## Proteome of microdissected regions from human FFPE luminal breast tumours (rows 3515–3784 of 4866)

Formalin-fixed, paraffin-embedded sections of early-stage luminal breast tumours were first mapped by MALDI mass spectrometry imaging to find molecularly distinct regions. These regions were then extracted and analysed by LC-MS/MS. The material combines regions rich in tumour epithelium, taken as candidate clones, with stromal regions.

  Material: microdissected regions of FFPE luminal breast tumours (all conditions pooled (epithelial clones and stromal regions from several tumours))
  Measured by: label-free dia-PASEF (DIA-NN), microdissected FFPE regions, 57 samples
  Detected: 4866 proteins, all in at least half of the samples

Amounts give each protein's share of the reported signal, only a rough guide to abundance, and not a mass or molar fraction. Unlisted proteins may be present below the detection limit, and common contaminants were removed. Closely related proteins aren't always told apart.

symbol	description	share (ppm)
USP15	Ubiquitin carboxyl-terminal hydrolase 15	23
PDHX	Pyruvate dehydrogenase protein X component, mitochondrial	23
DAG1	Dystroglycan 1	23
TRPT1	tRNA 2'-phosphotransferase 1	23
FGF2	Fibroblast growth factor 2	23
ATP6V1D	V-type proton ATPase subunit D	23
CAPN7	Calpain-7	23
STK38	Serine/threonine-protein kinase 38	23
NDUFC2	NADH dehydrogenase [ubiquinone] 1 subunit C2	23
ZC3H4	Zinc finger CCCH domain-containing protein 4	23
POM121C	Nuclear envelope pore membrane protein POM 121C	23
SEPTIN6	Septin-6	23
RBM34	RNA-binding protein 34	23
POLR3E	DNA-directed RNA polymerase III subunit RPC5	23
CYB5B	Cytochrome b5 type B	23
ATG9A	Autophagy-related protein 9A	23
RNF25	E3 ubiquitin-protein ligase RNF25	23
GCFC2	Intron Large complex component GCFC2	23
RIPK2	Receptor-interacting serine/threonine-protein kinase 2	23
ARB2A	Cotranscriptional regulator ARB2A	23
RNF214	RING finger protein 214	23
DPP4	Dipeptidyl peptidase 4	23
GIMAP1	GTPase IMAP family member 1	23
NOP14	Nucleolar protein 14	23
RWDD4	RWD domain-containing protein 4	23
DDX51	ATP-dependent RNA helicase DDX51	23
PRPF38B	Pre-mRNA-splicing factor 38B	23
IL4I1	L-amino-acid oxidase	23
USE1	Vesicle transport protein USE1	23
ALG2	Alpha-1,3/1,6-mannosyltransferase ALG2	23
PDP1	[Pyruvate dehydrogenase [acetyl-transferring]]-phosphatase 1, mitochondrial	23
CAVIN2	Caveolae-associated protein 2	22
NOB1	RNA-binding protein NOB1	22
DCAF5	DDB1- and CUL4-associated factor 5	22
TAF7	Transcription initiation factor TFIID subunit 7	22
MPP1	55 kDa erythrocyte membrane protein	22
RBM26	RNA-binding protein 26	22
DSN1	Kinetochore-associated protein DSN1 homolog	22
THOC6	THO complex subunit 6	22
IMP3	U3 small nucleolar ribonucleoprotein protein IMP3	22
ISOC2	Isochorismatase domain-containing protein 2	22
SNX4	Sorting nexin-4	22
USP24	Ubiquitin carboxyl-terminal hydrolase 24	22
PAAF1	Proteasomal ATPase-associated factor 1	22
INTS1	Integrator complex subunit 1	22
FKBP7	Peptidyl-prolyl cis-trans isomerase FKBP7	22
NEMP1	Nuclear envelope integral membrane protein 1	22
PIK3C2B	Phosphatidylinositol 4-phosphate 3-kinase C2 domain-containing subunit beta	22
TUBGCP2	Gamma-tubulin complex component 2	22
ABCC1	Multidrug resistance-associated protein 1	22
CNNM3	Metal transporter CNNM3	22
LUZP1	Leucine zipper protein 1	22
LAMTOR2	Ragulator complex protein LAMTOR2	22
ANKRD17	Ankyrin repeat domain-containing protein 17	22
GPS1	COP9 signalosome complex subunit 1	22
UQCC2	Ubiquinol-cytochrome c reductase complex assembly factor 2	22
TRAFD1	TRAF-type zinc finger domain-containing protein 1	22
DAXX	Death domain-associated protein 6	22
PTPRJ	Receptor-type tyrosine-protein phosphatase eta	22
MMAB	Corrinoid adenosyltransferase MMAB	22
FLYWCH2	FLYWCH family member 2	22
MTR	Methionine synthase	22
RSF1	Remodeling and spacing factor 1	22
CRTC3	CREB-regulated transcription coactivator 3	22
HDAC7	Histone deacetylase 7	22
KIF3A	Kinesin-like protein KIF3A	22
NOL7	U3 small nucleolar RNA-associated protein NOL7	22
UNC13D	Protein unc-13 homolog D	22
EPS8	Epidermal growth factor receptor kinase substrate 8	22
POLR3D	DNA-directed RNA polymerase III subunit RPC4	22
UPF3B	Regulator of nonsense transcripts 3B	22
OTUD4	OTU domain-containing protein 4	22
ATP6AP2	Renin receptor	22
QRICH1	Transcriptional regulator QRICH1	22
INTS5	Integrator complex subunit 5	22
CDH11	Cadherin-11	22
FCSK	L-fucose kinase	22
VAV2	Guanine nucleotide exchange factor VAV2	22
AKAP8L	A-kinase anchor protein 8-like	22
NFIA	Nuclear factor 1 A-type	22
CRTAC1	Cartilage acidic protein 1	22
RNF181	E3 ubiquitin-protein ligase RNF181	22
ATG5	Autophagy protein 5	22
CLPB	Mitochondrial disaggregase	22
USP11	Ubiquitin carboxyl-terminal hydrolase 11	22
POP1	Ribonucleases P/MRP protein subunit POP1	22
LSM4	U6 snRNA-associated Sm-like protein LSm4	22
RBBP5	Retinoblastoma-binding protein 5	22
BRCC3	Lys-63-specific deubiquitinase BRCC36	22
SPTB	Spectrin beta chain, erythrocytic	22
ITPRID2	Protein ITPRID2	22
POLR2L	DNA-directed RNA polymerases I, II, and III subunit RPABC5	22
ADPRH	ADP-ribosylhydrolase ARH1	22
UAP1	UDP-N-acetylhexosamine pyrophosphorylase	22
DDX24	ATP-dependent RNA helicase DDX24	22
MINDY1	Ubiquitin carboxyl-terminal hydrolase MINDY-1	22
EIF2B1	Translation initiation factor eIF2B subunit alpha	22
XIAP	E3 ubiquitin-protein ligase XIAP	22
SNAPIN	SNARE-associated protein Snapin	22
ZFP36L2	mRNA decay activator protein ZFP36L2	22
YIPF3	Protein YIPF3	21
FAM8A1	Protein FAM8A1	21
GOLT1B	Vesicle transport protein GOT1B	21
TBL1XR1	F-box-like/WD repeat-containing protein TBL1XR1	21
CUL7	Cullin-7	21
APOL1	Apolipoprotein L1	21
KPNA1	Importin subunit alpha-5	21
ARFGEF3	Brefeldin A-inhibited guanine nucleotide-exchange protein 3	21
CENPC	Centromere protein C	21
ACSS2	Acetyl-coenzyme A synthetase, cytoplasmic	21
TBC1D1	TBC1 domain family member 1	21
CTDP1	RNA polymerase II subunit A C-terminal domain phosphatase	21
MRPL16	Large ribosomal subunit protein uL16m	21
ATM	Serine-protein kinase ATM	21
NRP1	Neuropilin-1	21
SERPIND1	Heparin cofactor 2	21
STAT5B	Signal transducer and activator of transcription 5B	21
HEATR3	HEAT repeat-containing protein 3	21
SPRYD4	SPRY domain-containing protein 4	21
POU2F1	POU domain, class 2, transcription factor 1	21
ITGAX	Integrin alpha-X	21
SVIP	Small VCP/p97-interacting protein	21
UBE2O	(E3-independent) E2 ubiquitin-conjugating enzyme	21
PNPLA6	Patatin-like phospholipase domain-containing protein 6	21
TBXAS1	Thromboxane-A synthase	21
PTPRA	Receptor-type tyrosine-protein phosphatase alpha	21
DHX16	Pre-mRNA-splicing factor ATP-dependent RNA helicase DHX16	21
SNX29	Sorting nexin-29	21
PQBP1	Polyglutamine-binding protein 1	21
SFT2D3	Vesicle transport protein SFT2C	21
CORO2A	Coronin-2A	21
FBXO22	F-box only protein 22	21
LUC7L3	Luc7-like protein 3	21
MAP2	Microtubule-associated protein 2	21
PTGR3	Prostaglandin reductase 3	21
UBAP2	Ubiquitin-associated protein 2	21
PSME3IP1	PSME3-interacting protein	21
PLEKHM2	Pleckstrin homology domain-containing family M member 2	21
RIPK1	Receptor-interacting serine/threonine-protein kinase 1	21
PFKFB2	6-phosphofructo-2-kinase/fructose-2,6-bisphosphatase 2	21
MED16	Mediator of RNA polymerase II transcription subunit 16	21
TRIM32	E3 ubiquitin-protein ligase TRIM32	21
SCIN	Scinderin	21
TBC1D2B	TBC1 domain family member 2B	21
NRBP1	Nuclear receptor-binding protein	21
CDC40	Pre-mRNA-processing factor 17	21
AP3M1	AP-3 complex subunit mu-1	21
SETD1A	Histone-lysine N-methyltransferase SETD1A	21
EMC7	Endoplasmic reticulum membrane protein complex subunit 7	21
MESD	LRP chaperone MESD	21
UBAP1	Ubiquitin-associated protein 1	21
TNN	Tenascin-N	21
NSUN4	5-cytosine rRNA methyltransferase NSUN4	21
COLEC12	Collectin-12	21
ALOX5	Polyunsaturated fatty acid 5-lipoxygenase	21
DBR1	Lariat debranching enzyme	21
ANKRD28	Serine/threonine-protein phosphatase 6 regulatory ankyrin repeat subunit A	21
SELENOO	Protein adenylyltransferase SelO, mitochondrial	21
RPL26L1	Ribosomal protein uL24-like	21
NOC2L	Nucleolar complex protein 2 homolog	21
TANK	TRAF family member-associated NF-kappa-B activator	21
MRPS27	Small ribosomal subunit protein mS27	21
ARMC8	Armadillo repeat-containing protein 8	21
CALCOCO1	Calcium-binding and coiled-coil domain-containing protein 1	21
SMG6	Telomerase-binding protein EST1A	21
NVL	Nuclear valosin-containing protein-like	21
GJA1	Gap junction alpha-1 protein	21
ITCH	E3 ubiquitin-protein ligase Itchy homolog	21
NKRF	NF-kappa-B-repressing factor	20
C2CD5	C2 domain-containing protein 5	20
MCEE	Methylmalonyl-CoA epimerase, mitochondrial	20
MRGBP	MRG/MORF4L-binding protein	20
TRMT1	tRNA (guanine(26)-N(2))-dimethyltransferase	20
DLG5	Disks large homolog 5	20
PRKAG1	5'-AMP-activated protein kinase subunit gamma-1	20
USP19	Ubiquitin carboxyl-terminal hydrolase 19	20
RNMT	mRNA cap guanine-N(7) methyltransferase	20
CREBBP	CREB-binding protein	20
SLC4A2	Anion exchange protein 2	20
IPO8	Importin-8	20
C5	Complement C5	20
ELAC2	Zinc phosphodiesterase ELAC protein 2	20
HVCN1	Voltage-gated hydrogen channel 1	20
GMIP	GEM-interacting protein	20
PIGS	GPI-anchor transamidase component PIGS	20
RRP15	RRP15-like protein	20
SLC25A22	Mitochondrial glutamate carrier 1	20
PI4K2A	Phosphatidylinositol 4-kinase type 2-alpha	20
MED25	Mediator of RNA polymerase II transcription subunit 25	20
MRPS31	Small ribosomal subunit protein mS31	20
NMNAT1	Nicotinamide/nicotinic acid mononucleotide adenylyltransferase 1	20
FRK	Tyrosine-protein kinase FRK	20
TIGAR	Fructose-2,6-bisphosphatase TIGAR	20
CBX8	Chromobox protein homolog 8	20
GMEB2	Glucocorticoid modulatory element-binding protein 2	20
MRPL39	Large ribosomal subunit protein mL39	20
CAMSAP3	Calmodulin-regulated spectrin-associated protein 3	20
DCAF13	DDB1- and CUL4-associated factor 13	20
ARL2	ADP-ribosylation factor-like protein 2	20
USP4	Ubiquitin carboxyl-terminal hydrolase 4	20
ALDH3B1	Aldehyde dehydrogenase family 3 member B1	20
CYB5R2	NADH-cytochrome b5 reductase 2	20
ALG5	Dolichyl-phosphate beta-glucosyltransferase	20
SPART	Spartin	20
ANGPTL2	Angiopoietin-related protein 2	20
TINAGL1	Tubulointerstitial nephritis antigen-like	20
WDR5	WD repeat-containing protein 5	20
RAPH1	Ras-associated and pleckstrin homology domains-containing protein 1	20
CPXM1	Probable carboxypeptidase X1	20
ADAM17	Disintegrin and metalloproteinase domain-containing protein 17	20
COG2	Conserved oligomeric Golgi complex subunit 2	20
GNAO1	Guanine nucleotide-binding protein G(o) subunit alpha	20
SPECC1L	Cytospin-A	20
BOD1L1	Biorientation of chromosomes in cell division protein 1-like 1	20
DOHH	Deoxyhypusine hydroxylase	20
PDPR	Pyruvate dehydrogenase phosphatase regulatory subunit, mitochondrial	20
BLOC1S1	Biogenesis of lysosome-related organelles complex 1 subunit 1	20
EXOC6B	Exocyst complex component 6B	20
RBBP6	E3 ubiquitin-protein ligase RBBP6	20
ETV6	Transcription factor ETV6	20
CLPTM1	Putative lipid scramblase CLPTM1	20
METTL1	tRNA (guanine-N(7)-)-methyltransferase	20
SLC35B2	Adenosine 3'-phospho 5'-phosphosulfate transporter 1	20
SLC12A9	Solute carrier family 12 member 9	20
RBM28	RNA-binding protein 28	20
DAB2IP	Disabled homolog 2-interacting protein	20
UBE2Z	Ubiquitin-conjugating enzyme E2 Z	20
TMX4	Thioredoxin-related transmembrane protein 4	20
CRYZL1	Quinone oxidoreductase-like protein 1	20
RDH11	Retinol dehydrogenase 11	20
TRIP6	Thyroid receptor-interacting protein 6	20
C6	Complement component C6	20
MRPS18B	Small ribosomal subunit protein mS40	19
ARVCF	Splicing regulator ARVCF	19
CFL2	Cofilin-2	19
OVCA2	Esterase OVCA2	19
CCDC88C	Protein Daple	19
CTSC	Dipeptidyl peptidase 1	19
MYADM	Myeloid-associated differentiation marker	19
RRAGB	Ras-related GTP-binding protein B	19
MRPL55	Large ribosomal subunit protein mL55	19
NRP2	Neuropilin-2	19
PIK3R2	Phosphatidylinositol 3-kinase regulatory subunit beta	19
ZFX/ZFY	Zinc finger X-chromosomal protein	19
FCHSD1	F-BAR and double SH3 domains protein 1	19
ATP6V1B1	V-type proton ATPase subunit B, kidney isoform	19
ABHD12	Lysophosphatidylserine lipase ABHD12	19
AFTPH	Aftiphilin	19
ACYP1	Acylphosphatase-1	19
MLF2	Myeloid leukemia factor 2	19
ZFYVE16	Zinc finger FYVE domain-containing protein 16	19
STAT5A	Signal transducer and activator of transcription 5A	19
CHD1L	Chromodomain-helicase-DNA-binding protein 1-like	19
TIMM10	Mitochondrial import inner membrane translocase subunit Tim10	19
GPHN	Gephyrin	19
PHF8	Histone lysine demethylase PHF8	19
METTL14	N(6)-adenosine-methyltransferase non-catalytic subunit METTL14	19
MEMO1	Protein MEMO1	19
CCZ1B/CCZ1	Vacuolar fusion protein CCZ1 homolog B	19
TRIP4	Activating signal cointegrator 1	19
EDC3	Enhancer of mRNA-decapping protein 3	19
NDUFS6	NADH dehydrogenase [ubiquinone] iron-sulfur protein 6, mitochondrial	19
ATPAF1	ATP synthase mitochondrial F1 complex assembly factor 1	19
SUSD2	Sushi domain-containing protein 2	19
MED8	Mediator of RNA polymerase II transcription subunit 8	19
ACBD5	Acyl-CoA-binding domain-containing protein 5	19
MRM3	rRNA methyltransferase 3, mitochondrial	19
CEBPZ	CCAAT/enhancer-binding protein zeta	19
PRRC2B	Protein PRRC2B	19
KDM2A	Lysine-specific demethylase 2A	19